== Rattus norvegicus Drc1 (Dynein regulatory complex protein 1) [Q5XI65] ==

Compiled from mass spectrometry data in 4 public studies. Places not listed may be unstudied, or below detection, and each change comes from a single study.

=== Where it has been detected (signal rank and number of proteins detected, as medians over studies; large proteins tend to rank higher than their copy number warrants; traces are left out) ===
* spermatids  no. 1100 of 4200 (1 study)
* spermatocytes  no. 1400 of 4300 (1 study)
* testis  no. 1900 of 2900 (3 studies, 1600 to 3600)